# Protein differences between rice (Oryza sativa) seeds and leaves (rows 1–289 of 3472)

Whole rice seeds and leaves were processed in parallel by the same bead-based SP3 workflow. Both were measured by label-free four-dimensional data-independent acquisition on a timsTOF instrument. The comparison sets a storage organ, made largely of starchy endosperm with a small embryo, against a photosynthetic tissue.

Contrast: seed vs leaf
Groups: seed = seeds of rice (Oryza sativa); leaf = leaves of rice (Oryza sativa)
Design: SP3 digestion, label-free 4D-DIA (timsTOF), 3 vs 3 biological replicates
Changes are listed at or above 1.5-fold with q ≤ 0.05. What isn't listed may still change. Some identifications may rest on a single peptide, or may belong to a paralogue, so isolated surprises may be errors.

Of 5837 proteins tested, 1934 were higher and 1538 lower in “seed” than in “leaf”.

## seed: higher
Glutelin type-A 1 (GLUA1) [P07728]: 2700×, 3/3 agree; Glutelin type-B 1 (GluB1-A) [P14323]: 2000×, 3/3 agree; Non-specific lipid-transfer protein 1 (LTP) [Q0IQK9]: 1100×, 3/3 agree; Glutelin type-B 4 (GLUB4/GLUB5) [P14614]: 700×, 3/3 agree; Brittle-1 protein, chloroplast (Os02g0202400) [A0A0P0VG38]: 560×, 3/3 agree; Oleosin 16 kDa (OLE16) [Q42980]: 550×, 3/3 agree; Os05g0151200 protein (Os05g0151200) [B7F8G3]: 510×, 3/3 agree; Glutelin type-A 2 (GLUA2) [P07730]: 500×, 3/3 agree; 16.9 kDa class I heat shock protein 1 (HSP16.9A) [P27777]: 500×, 3/3 agree; Probable aquaporin TIP3-1 (TIP3-1) [Q9FWV6]: 450×, 3/3 agree; Cysteine proteinase inhibitor 5 (Os01g0915401) [Q0JGM8]: 400×, 3/3 agree.
Seed allergenic protein RA5 (RA5) [Q01881]: 360×, 3/3 agree; Non-specific lipid-transfer protein (Os05g0477900) [Q0DHB5]: 350×, 3/3 agree; Late embryogenesis abundant protein 19 (LEA19) [P0C5A4]: 320×, 3/3 agree; Cupin type-1 domain-containing protein (OsJ_06602) [B9EZT3]: 310×, 3/3 agree; Os04g0404400 protein (Os04g0404400) [Q0JDG9]: 290×, 3/3 agree; Late embryogenesis abundant protein 17 (LEA17) [A3AHG5]: 230×, 3/3 agree; Stress-related protein (OSJNBa0047E24.27) [Q10CT6]: 230×, 3/3 agree; Pullulanase (OsJ_13773) [B9FDM0]: 210×, 3/3 agree; Late embryogenesis abundant domain-containing protein (Os02g0250600) [A0A0P0VH71]: 200×, 3/3 agree; Late embryogenesis abundant protein 14 (LEA14) [Q94JF2]: 200×, 3/3 agree; Glucose-1-phosphate adenylyltransferase large subunit 2, cytosolic (AGPL2) [Q7G065]: 200×, 3/3 agree.
Aldose reductase (Os05g0474600) [Q0DHD3]: 200×, 3/3 agree; 19 kDa globulin (Os05g0499100) [P29835]: 170×, 3/3 agree; 1,4-alpha-glucan-branching enzyme, chloroplastic/amyloplastic (SBE1) [Q01401]: 150×, 3/3 agree; Os03g0197300 protein (Os03g0197300) [Q0DUA3]: 150×, 3/3 agree; Os01g0225600 protein (Os01g0225600) [A0A5S6RA95]: 140×, 3/3 agree; Os03g0277500 protein (Os03g0277500) [Q0DT04]: 140×, 3/3 agree; Embryo-specific protein (OSJNBa0091P11.33) [A0A0P0VTM6]: 130×, 3/3 agree; Os01g0663400 protein (Os01g0663400) [A0A8J8XJI2]: 130×, 3/3 agree; Uncharacterized protein (OsJ_01451) [A0A8J8XJZ2]: 130×, 3/3 agree; Uncharacterized protein (OsJ_36031) [B9GD21]: 120×, 3/3 agree; 1-Cys peroxiredoxin A (Os07g0638300) [P0C5C9]: 120×, 3/3 agree.
63 kDa globulin-like protein (Os03g0663800) [Q75GX9]: 110×, 3/3 agree; Uncharacterized protein (OsJ_15433) [B9FG41]: 110×, 3/3 agree; Os03g0305600 protein (Os03g0305600) [Q0DSJ0]: 100×, 3/3 agree; Water stress-inducible protein Rab21 (RAB21) [Q2R4Z4]: 98×, 3/3 agree; Cupincin (Os03g0793700) [Q852L2]: 94×, 3/3 agree; Os03g0842900 protein (OSJNBa0032G11.2) [Q6AVP2]: 93×, 3/3 agree; 17.9 kDa class I heat shock protein (HSP17.9A) [Q84Q77]: 92×, 3/3 agree; Oleosin (Os09g0324000) [A3BXG2]: 92×, 3/3 agree; Granule-bound starch synthase 1, chloroplastic/amyloplastic (WAXY) [Q0DEV5]: 88×, 3/3 agree; Os04g0390800 protein (Os04g0390800) [A0A0P0W9U2]: 87×, 3/3 agree; Amino acid selective channel protein (Os05g0111200) [A0A0P0WH60]: 82×, 3/3 agree.
Oleosin 18 kDa (OLE18) [Q10EK7]: 81×, 3/3 agree; Glucose and ribitol dehydrogenase homolog (Os05g0140800) [Q75KH3]: 75×, 3/3 agree; Soluble starch synthase 1, chloroplastic/amyloplastic (SS1) [Q0DEC8]: 74×, 3/3 agree; Cupin type-1 domain-containing protein (OsJ_10753) [A0A8J8YE16]: 73×, 3/3 agree; Germin-like protein 3-8 (Os03g0804700) [Q75HJ4]: 69×, 3/3 agree; Os02g0509500 protein (Os02g0509500) [A0A8J8XSF5]: 67×, 3/3 agree; Os02g0715400 protein (Os02g0715400) [A3AAP8]: 67×, 3/3 agree; Os02g0158900 protein (Os02g0158900) [Q0E3R4]: 64×, 3/3 agree; Glucose-1-phosphate adenylyltransferase (B7EVB8): 61×, 3/3 agree; Uncharacterized protein (OsJ_10480) [A3AGZ4]: 59×, 3/3 agree; Lipoprotein-like (Os01g0749000) [A0A0P0V880]: 59×, 3/3 agree.
Os02g0135900 protein (Os02g0135900) [A0A0P0VEK7]: 59×, 3/3 agree; Dehydrin Rab25 (RAB25) [P30287]: 57×, 3/3 agree; Alpha-1,4 glucan phosphorylase (pho1) [B3IYE3]: 57×, 3/3 agree; Xylanase inhibitor protein 2 (Chib3H-h) [Q53NL5]: 57×, 3/3 agree; Early nodulin-like protein 1 (ENODL1) [Q5JNJ5]: 55×, 3/3 agree; Os01g0631900 protein (Os01g0631900) [A0A0P0V5L9]: 55×, 3/3 agree; Dehydration stress-induced protein (Os06g0221300) [A0A0P0WUE2]: 53×, 3/3 agree; Late embryogenesis abundant protein D-34 (Os06g0341300) [A0A0P0WWF5]: 50×, 3/3 agree; Os08g0106501 protein (Os08g0106501) [Q6ZD78]: 48×, 3/3 agree; Uncharacterized protein (OsJ_04727) [B9EWE4]: 48×, 3/3 agree; Glutelin (GluB-5) [Q84X94]: 47×, 3/3 agree.
Os05g0468800 protein (Os05g0468800) [A0A0N7KKY0]: 47×, 3/3 agree; Isoamylase 1, chloroplastic (ISA1) [D0TZF0]: 46×, 3/3 agree; 1,4-alpha-glucan branching enzyme (Os02g0528200) [A0A222NP86]: 45×, 3/3 agree; Os03g0694500 protein (Os03g0694500) [B9FAQ4]: 44×, 3/3 agree; Os08g0545200 protein (Os08g0545200) [Q0J3Y9]: 39×, 3/3 agree; OSJNBa0044M19.10 protein (OsJ_14561) [A0A8J8YRZ9]: 38×, 3/3 agree; Abscisic acid-induced protein (OJ1134F05.19) [A0A0P0VTD7]: 37×, 3/3 agree; Dehydrin Rab16C (RAB16C) [Q2R4Z7]: 37×, 3/3 agree; Soluble starch synthase II-3 (SSII-3) [D0TZR2]: 36×, 3/3 agree; Probable alpha-glucosidase Os06g0675700 (Os06g0675700) [Q653V7]: 36×, 3/3 agree; Uncharacterized protein (OsJ_32091) [B9G6I8]: 34×, 3/3 agree.
Pyruvate, phosphate dikinase 1, chloroplastic (PPDK1) [Q6AVA8]: 33×, 3/3 agree; Probable protein phosphatase 2C 27 (Os02g0799000) [Q69QZ0]: 32×, 3/3 agree; Glucose-1-phosphate adenylyltransferase small subunit 1, chloroplastic/amyloplastic (AGPS1) [Q69T99]: 31×, 3/3 agree; Uncharacterized protein (OsJ_29909) [B9G4E9]: 31×, 3/3 agree; OSJNBb0006N15.8 protein (Os04g0376000) [A0A0P0W9F1]: 31×, 3/3 agree; Small ribosomal subunit protein eS10z (RPS10-1/RPS10-2) [P0DKK8]: 30×, 3/3 agree; Os01g0752800 protein (Os01g0752800) [A0A0P0V890]: 30×, 3/3 agree; Chaperone protein ClpB1 (CLPB1) [Q6F2Y7]: 30×, 3/3 agree; Peroxygenase (PXG) [Q7FAX1]: 29×, 3/3 agree; Sucrose synthase 3 (SUS3) [Q43009]: 28×, 3/3 agree; Bowman-Birk type bran trypsin inhibitor (RBBI3.3) [Q0JR25]: 28×, 3/3 agree.
Endoplasmic reticulum transmembrane protein (OsJ_08292) [A3AB42]: 27×, 3/3 agree; Os05g0584600 protein (Os05g0584600) [A0A0P0WRG6]: 27×, 3/3 agree; Os01g0841600 protein (Os01g0841600) [A0A0N7KE16]: 26×, 3/3 agree; non-specific serine/threonine protein kinase (Os01g0958200) [A0A0N7KEF9]: 25×, 3/3 agree; Protein MOTHER of FT and TFL1 homolog 1 (MFT1) [Q656A5]: 24×, 3/3 agree; Sucrose synthase 4 (SUS4) [Q10LP5]: 24×, 3/3 agree; Os01g0265200 protein (Os01g0265200) [A0A0N7KCQ3]: 24×, 3/3 agree; alpha-glucosidase (B1153E06.13-1) [A0A0P0X053]: 24×, 3/3 agree.

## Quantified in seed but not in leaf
Cupin type-1 domain-containing protein (OsJ_06612) [B9EZT7]: 3/3 replicates; Glutelin (OsJ_06044) [A0A8J8YE37]: 3/3 replicates; 13 kDa prolamin (Os07g0206500) [Q0D7V7]: 3/3 replicates; Prolamin PPROL 14E (PROLM7) [Q0DJ45]: 3/3 replicates; Os05g0331366 protein (Os05g0331366) [A1YQF0]: 3/3 replicates; Pullulanase (PUL) [D0TZG6]: 3/3 replicates; 13 kDa prolamin C (PROLM25) [P17048]: 3/3 replicates; Alpha-amylase/trypsin inhibitor RA16 (RA16) [Q8H4L8]: 3/3 replicates; Putative group 3 LEA protein (B1NEV8): 3/3 replicates; 13 kDa prolamin (B1130E10.110) [A0A0P0X3W3]: 3/3 replicates; Seed allergenic protein RAG2 (RAG2) [Q01882]: 3/3 replicates; OSJNBa0086O06.12 protein (Os04g0589800) [Q0JAM2]: 3/3 replicates; Os06g0507200 protein (Os06g0507200) [Q0DBY5]: 3/3 replicates; H(+)-exporting diphosphatase (Os05g0156900) [A0A0N7KK67]: 3/3 replicates; Os07g0422100 protein (B1123E10.128) [Q6Z3R0]: 3/3 replicates; Membrane protein PM19L (PM19L) [Q6L4D2]: 3/3 replicates; Glutelin (A1YQH4): 3/3 replicates; Genomic DNA, chromosome 3, clone:P0043E01 (Os03g0130300) [B9FAX0]: 3/3 replicates; Uncharacterized protein (OsJ_14590) [A3ATA3]: 3/3 replicates; Non-specific lipid-transfer protein 2 (LTP-2) [Q10ST8]: 3/3 replicates; Early nodulin ENOD18 (Os01g0849600) [A2ZZK7]: 3/3 replicates; Os02g0257200 protein (Os02g0257200) [A0A0N7KF16]: 3/3 replicates; Major facilitator superfamily (MFS) profile domain-containing protein (OsJ_24895) [B9FY41]: 3/3 replicates; Os08g0327700 protein (Os08g0327700) [A0A0P0XEQ3]: 3/3 replicates; Starch synthase (Q508U7): 3/3 replicates; Os03g0747400 protein (Os03g0747400) [Q0DNL6]: 3/3 replicates.
Putative embryo specific protein (B1NEV9): 3/3 replicates; Os08g0104400 protein (Os08g0104400) [Q0J8M3]: 3/3 replicates; Os10g0548100 protein (OSJNBa0082M15.6) [Q0IVX7]: 3/3 replicates; chorismate mutase (Os12g0578200) [Q0IMC6]: 3/3 replicates; Hageman factor inhibitor (P0592C06.119) [A0A0P0X3P2]: 3/3 replicates; Os11g0620300 protein (Os11g0620300) [A0A8J8XKR7]: 3/3 replicates; Os05g0329200 protein (Os05g0329200) [A0A0P0WKY1]: 3/3 replicates; Sec-independent protein translocase protein TATB, chloroplastic (TATB) [Q2R237]: 3/3 replicates; Laccase (Os12g0257600) [A0A0P0Y8N9]: 3/3 replicates; Uncharacterized protein (OsJ_06081) [B9F4T0]: 3/3 replicates; Cold acclimation protein COR413-TM1 (Os05g0566800) [A0A0N7KL93]: 3/3 replicates; Bet v I allergen-like (Os06g0527800) [A0A0P0WX79]: 3/3 replicates; Os02g0456100 protein (Os02g0456100) [A0A0P0VIM4]: 3/3 replicates; 16.9 kDa class I heat shock protein 3 (HSP16.9C) [Q943E7]: 3/3 replicates; Os05g0586700 protein (Os05g0586700) [A0A0P0WQX1]: 3/3 replicates; Os07g0213600 protein (OJ1116_C08.106) [Q0D7S7]: 3/3 replicates; Embryonic abundant protein, group 3 (Os01g0276300) [A0A0P0V1E6]: 3/3 replicates; Cupin type-1 domain-containing protein (OsJ_06076) [A3A527]: 3/3 replicates; Os04g0497300 protein (Os04g0497300) [Q0JC18]: 3/3 replicates; 18.1 kDa class I heat shock protein (HSP18.1) [Q84Q72]: 3/3 replicates; Os02g0249500 protein (Os02g0249500) [A0A0P0VH21]: 3/3 replicates; Os02g0130200 protein (Os02g0130200) [A0A0P0VEH3]: 3/3 replicates; Os12g0147200 protein (Os12g0147200) [Q0IQ43]: 3/3 replicates; Prolamin PPROL 17D (Os12g0269200) [P20698]: 3/3 replicates; 18.6 kDa class III heat shock protein (HSP18.6) [Q6K7E9]: 3/3 replicates; Expressed protein (Os03g0381500) [A3AIJ9]: 3/3 replicates.
Protein transport protein Sec61 subunit beta (Os01g0565900) [A0A8J8YE10]: 3/3 replicates; Os11g0577932 protein (Os11g0577932) [A0A0P0Y3N7]: 3/3 replicates; Pectinesterase (OsJ_25062) [B9FYC2]: 3/3 replicates; non-specific serine/threonine protein kinase (OsJ_16162) [B9FCI4]: 3/3 replicates; Os01g0728700 protein (Os01g0728700) [A0A0P0V7R0]: 3/3 replicates; Os01g0281100 protein (Os01g0281100) [A0A979HJW2]: 3/3 replicates; Early embryogenesis protein (Os08g0127900) [A0A0N7KP80]: 3/3 replicates; Uncharacterized protein (OsJ_25631) [A0A8J8YGQ9]: 3/3 replicates; SCARECROW-like (P0466H10.34) [A0A979HL05]: 3/3 replicates; 24.1 kDa heat shock protein, mitochondrial (HSP24.1) [Q6Z7V2]: 3/3 replicates; Os06g0688200 protein (Os06g0688200) [A0A0P0X049]: 3/3 replicates; Os05g0328333 protein (Os05g0328333) [A0A0P0WKT5]: 3/3 replicates; U6 snRNA-associated Sm-like protein LSm5 (LSM5) [B9F364]: 3/3 replicates; Probable aquaporin TIP3-2 (TIP3-2) [Q7XKI5]: 3/3 replicates; Os02g0185400 protein (Os02g0185400) [A0A0P0VFQ1]: 3/3 replicates; Os02g0123450 protein (Os02g0123450) [A0A0P0VEC2]: 3/3 replicates; LEA protein 12 (LEA12) [Q68HV3]: 3/3 replicates; Uncharacterized protein (OsJ_20074) [A3B894]: 3/3 replicates; Non-specific lipid-transfer protein (OsJ_32723) [A0A8J8Y3T2]: 3/3 replicates; Purple acid phosphatase (OsJ_34211) [A3CC78]: 3/3 replicates; Os06g0324400 protein (Os06g0324400) [A3BB86]: 3/3 replicates; Non-specific lipid-transfer protein 2B (LTP2-B) [Q2QYL2]: 3/3 replicates; Os06g0650700 protein (Os06g0650700) [B9FQ89]: 3/3 replicates; Flavanone 4-reductase (dfr) [Q9S7C3]: 3/3 replicates; Acyl-CoA-binding domain-containing protein 2 (ACBP2) [Q5VRM0]: 3/3 replicates; Os01g0856900 protein (Os01g0856900) [Q0JHL5]: 3/3 replicates.
Os09g0109600 protein (Os09g0109600) [A3BW00]: 3/3 replicates; Os04g0561600 protein (Os04g0561600) [A0A0P0WDF2]: 3/3 replicates; Lanatoside 15'-O-acetylesterase (Os06g0160200) [B9FRM5]: 3/3 replicates; Glycosyltransferase 2-like domain-containing protein (OsJ_30439) [A3C1R6]: 3/3 replicates; Os07g0137200 protein (Os07g0137200) [B9FVE3]: 3/3 replicates; Os01g0127600 protein (Os01g0127600) [A0A0P0UY71]: 3/3 replicates; Uncharacterized protein (LOC_Os12g09230) [Q2QWI5]: 3/3 replicates; Os02g0179600 protein (Os02g0179600) [A3A3S7]: 3/3 replicates; (2R)-phospho-3-sulfolactate synthase-like (Os06g0682900) [B9FQJ0]: 3/3 replicates; Calcium-dependent protein kinase 23 (CPK23) [P53682]: 3/3 replicates; AT3g10020/T22K18_16 (LOC_Os11g05170) [A0A0P0XZD9]: 3/3 replicates; glutathione transferase (Os01g0374000) [Q7F6D8]: 3/3 replicates; Os10g0437500 protein (Os10g0437500) [A3C531]: 3/3 replicates; t-SNARE coiled-coil homology domain-containing protein (OSJNBa0077B15.131) [Q84YW6]: 3/3 replicates; Senescence-associated protein 5 (OsJ_22196) [A3BE61]: 3/3 replicates; alanine transaminase (Os09g0433900) [Q0J1K3]: 3/3 replicates; NAC domain-containing protein 23 (NAC23) [Q6H8A9]: 3/3 replicates; Os02g0537100 protein (Os02g0537100) [A0A0P0VJX3]: 3/3 replicates; Os01g0969000 protein (Os01g0969000) [Q0JFP2]: 3/3 replicates.

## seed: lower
Peroxidase (Os01g0327400) [A0A0P0V240]: 120×, 2/2 agree; Photosystem II CP43 reaction center protein (psbC) [P0C367]: 86×, 3/3 agree; Glutamine synthetase cytosolic isozyme 1-2 (GLN1-2) [P14654]: 83×, 3/3 agree; Probable aquaporin PIP2-2 (PIP2-2) [Q6K215]: 70×, 2/2 agree; Photosystem II protein D1 (psbA) [P0C434]: 68×, 3/3 agree; Photosystem II D2 protein (psbD) [P0C437]: 67×, 3/3 agree; Peroxidase 2 (PRX112) [Q0D3N0]: 61×, 3/3 agree; 23 kDa subunit of oxygen evolving system of photosystem II (OJ1351_C05.112) [A3BGG7]: 56×, 3/3 agree; Chlorophyll a-b binding protein, chloroplastic (RCABP89) [Q10HD0]: 56×, 3/3 agree; Photosystem I reaction center subunit IV (OsJ_24033) [Q6Z3V7]: 54×, 3/3 agree; FAS1 domain-containing protein (OsJ_02950) [A2ZWD3]: 52×, 2/2 agree; Chlorophyll a-b binding protein 1, chloroplastic (CAB1R) [P12330]: 52×, 3/3 agree; Ribulose bisphosphate carboxylase/oxygenase activase, chloroplastic (RCA) [P93431]: 50×, 3/3 agree.
Tricin synthase 1 (ROMT-15) [Q9XGP7]: 48×, 3/3 agree; 33kDa oxygen evolving protein of photosystem II (Os01g0501800) [A0A0N7KD11]: 47×, 3/3 agree; Chlorophyll a-b binding protein, chloroplastic (LOC_Os11g13890) [A3CA44]: 45×, 3/3 agree; Photosystem I P700 chlorophyll a apoprotein A1 (psaA) [P0C355]: 45×, 3/3 agree; Ribulose bisphosphate carboxylase large chain (rbcL) [P0C512]: 44×, 3/3 agree; Glutamine synthetase, chloroplastic (GLN2) [P14655]: 43×, 3/3 agree; L-ascorbate peroxidase 1, cytosolic (APX1) [Q10N21]: 42×, 3/3 agree; Os12g0555000 protein (Os12g0555000) [A3CIB9]: 38×, 3/3 agree; Phenylalanine ammonia-lyase (PAL) [P14717]: 36×, 3/3 agree; Fructose-bisphosphate aldolase, chloroplastic (ALDP) [Q40677]: 36×, 3/3 agree; Leucine-rich repeat-containing N-terminal plant-type domain-containing protein (OsJ_34033) [A0A8J8XLA5]: 35×, 3/3 agree; Chlorophyll a-b binding protein, chloroplastic (Os04g0457000) [Q0JCQ4]: 35×, 3/3 agree; Photosystem II CP47 reaction center protein (psbB) [P0C364]: 34×, 3/3 agree.
Os11g0507200 protein (Os11g0507200) [Q0ISK0]: 34×, 3/3 agree; Aspartyl protease 25 (AP25) [Q6F4N5]: 34×, 3/3 agree; Ribulose bisphosphate carboxylase small subunit, chloroplastic (RBCS) [Q2QTK0]: 33×, 3/3 agree; Large ribosomal subunit protein uL14c (rpl14) [P0C440]: 33×, 2/2 agree; Chitinase 2 (Cht2) [Q7DNA1]: 33×, 3/3 agree; Photosystem I reaction center subunit psaK, chloroplastic (Os07g0148900) [Q0D8L4]: 32×, 3/3 agree; Peroxidase (Os10g0109300) [A0A5S6RDU1]: 31×, 3/3 agree; Photosystem I P700 chlorophyll a apoprotein A2 (psaB) [P0C358]: 30×, 3/3 agree; Plasma membrane ATPase (Os04g0656100) [Q7XPY2]: 29×, 3/3 agree; Glyceraldehyde-3-phosphate dehydrogenase (Os03g0129300) [Q0DVH7]: 29×, 3/3 agree; Peroxidase (Os06g0547400) [B9FTP0]: 29×, 3/3 agree; glutathione transferase (OsJ_09312) [A0A8J8Y3S6]: 27×, 2/2 agree; Beta-1,3-glucanase (Os01g0713200) [A0A8J8Y3R5]: 26×, 2/2 agree.
NAD(P)H dehydrogenase (quinone) (Os01g0784800) [A2ZYI3]: 26×, 3/3 agree; Auxin-induced protein (OJ1191_A10.104) [A0A5S6R8N9]: 26×, 3/3 agree; Ferredoxin--nitrite reductase, chloroplastic (Os01g0357100) [Q42997]: 25×, 3/3 agree; Probable aquaporin TIP1-2 (TIP1-2) [Q94CS9]: 25×, 3/3 agree; OSJNBa0011F23.18 protein (Os04g0659300) [A3AY88]: 25×, 3/3 agree; Probable aquaporin PIP2-3 (PIP2-3) [Q7XUA6]: 25×, 2/2 agree; Isoflavone reductase (Os01g0106300) [A0A0P0UXH3]: 22×, 3/3 agree; Os05g0291700 protein (Os05g0291700) [A0A0P0WK69]: 21×, 3/3 agree; Sedoheptulose-1,7-bisphosphatase, chloroplastic (OsJ_13468) [A0A8J8Y1G5]: 20×, 3/3 agree; Glyceraldehyde-3-phosphate dehydrogenase (Os04g0459500) [A3AUH9]: 18×, 3/3 agree; DUF8003 domain-containing protein (OsJ_13970) [A3ARH8]: 18×, 2/2 agree; Salt stress-induced protein (SALT) [Q0JMY8]: 17×, 3/3 agree; Ribulose bisphosphate carboxylase/oxygenase activase, chloroplastic (OsJ_16474) [B9FCX4]: 17×, 3/3 agree.
Peroxidase (OsJ_04857) [A0A8J8YGM8]: 16×, 3/3 agree; Os06g0113900 protein (P0541H01.18-1) [Q0DF59]: 16×, 3/3 agree; Photosystem I reaction center subunit III (OSJNBa0010I09.4) [A0A0P0W3Y7]: 16×, 3/3 agree; chitinase (OsJ_02893) [A2ZW76]: 16×, 3/3 agree; Cysteine proteinase CP1 (Os05g0108600) [Q0DLC6]: 16×, 2/2 agree; ATP-dependent zinc metalloprotease FTSH 1, chloroplastic (FTSH1) [Q5Z974]: 16×, 2/2 agree; Phenylalanine ammonia-lyase (Os04g0518100) [A0A5S6RD74]: 15×, 3/3 agree; PSI subunit V (LOC_Os12g23200) [H2KWR6]: 15×, 3/3 agree; Os04g0602100 protein (Os04g0602100) [A0A8J8XUN3]: 15×, 2/2 agree; Cytosolic invertase 1 (CINV1) [Q69T31]: 15×, 3/3 agree; Sodium/calcium exchanger NCL1 (NCL1) [Q5QNI2]: 15×, 3/3 agree; ACT domain-containing protein DS12, chloroplastic (Os08g0242700) [Q0J709]: 14×, 3/3 agree; Cytochrome f (petA) [P0C389]: 14×, 3/3 agree.
Probable apyrase 3 (APY3) [Q2QYE1]: 14×, 3/3 agree; Cysteine synthase (Os01g0978100) [B9EX17]: 13×, 3/3 agree; Peroxidase (Os04g0689000) [B9FDQ4]: 13×, 3/3 agree; Ferredoxin--NADP reductase, leaf isozyme 2, chloroplastic (LFNR2) [Q6ZFJ3]: 13×, 2/2 agree; Germin-like protein 8-4 (GER1) [Q6YZZ6]: 13×, 2/2 agree; Os02g0234500 protein (Os02g0234500) [B9F4G5]: 13×, 2/2 agree; Lipocalin/cytosolic fatty-acid binding domain-containing protein (OsJ_16247) [A0A8J8Y292]: 13×, 2/2 agree; Peroxidase (OsJ_01549) [A2ZSJ0]: 13×, 3/3 agree; D-3-phosphoglycerate dehydrogenase (Os08g0447000) [Q6ZAA5]: 12×, 3/3 agree; Os03g0709300 protein (Os03g0709300) [A0A8J8YEG5]: 12×, 2/2 agree; Os06g0106800 protein (Os06g0106800) [A0A0P0WS09]: 12×, 3/3 agree; Probable cinnamyl alcohol dehydrogenase 8C (CAD8C) [Q6ERW7]: 12×, 3/3 agree; malate dehydrogenase (NADP(+)) (Os08g0562100) [B9FYK4]: 12×, 3/3 agree.
beta-fructofuranosidase (Os04g0535600) [A0A0P0WCW5]: 12×, 3/3 agree; Os06g0549900 protein (Os06g0549900) [A0A0P0WY26]: 12×, 3/3 agree; Geranylgeranyl diphosphate reductase, chloroplastic (CHLP) [Q6Z2T6]: 12×, 2/2 agree; Os08g0475400 protein (Os08g0475400) [A0A0P0XGV1]: 12×, 3/3 agree; Purple acid phosphatase (Os08g0531000) [Q0J471]: 12×, 3/3 agree; 'putative beta-1,3-glucanase (Os05g0375400) [B9FHT0]: 12×, 3/3 agree; Isoflavone reductase, putative, expressed (LOC_Os12g16220) [Q2QUH7]: 12×, 3/3 agree; Os12g0555200 protein (Os12g0555200) [Q0IMQ1]: 12×, 3/3 agree; Os01g0899425 protein (Os01g0899425) [A0A0P0VBL9]: 12×, 2/2 agree; Chlorophyll a-b binding protein, chloroplastic (Os07g0558400) [Q0D5I4]: 11×, 3/3 agree; ATP-dependent zinc metalloprotease FTSH 2, chloroplastic (FTSH2) [Q655S1]: 11×, 3/3 agree; Phosphoribulokinase (Os02g0698000) [A3AAE2]: 11×, 3/3 agree; Fructose-1,6-bisphosphatase, chloroplastic (Os03g0267300) [O64422]: 11×, 3/3 agree.
Phenylalanine ammonia-lyase (Os02g0626400) [A3A985]: 11×, 3/3 agree; Cytochrome b6-f complex iron-sulfur subunit, chloroplastic (petC) [Q69S39]: 11×, 2/2 agree; Basic secretory protein (Os10g0491000) [A3C602]: 11×, 3/3 agree; Glutamate dehydrogenase 1, mitochondrial (GDH1) [Q852M0]: 11×, 3/3 agree; Isoflavone reductase (Os01g0106400) [A0A0P0UXH1]: 11×, 3/3 agree.

Seed-storage glutelins, globulins and prolamins are far higher in seed, as are oleosin, lipid-transfer proteins, late embryogenesis abundant proteins and starch-synthesis enzymes such as AGPL2 and the branching enzyme SBE1. Several prolamins were not detected in leaf at all. Proteins lower in seed are dominated by photosynthesis: photosystem I and II core subunits, light-harvesting chlorophyll a-b binding proteins, Rubisco and Rubisco activase, and the chloroplastic glutamine synthetase. Because these are different organs, the very large folds mostly reflect proteins that are nearly confined to one tissue rather than regulation of shared proteins.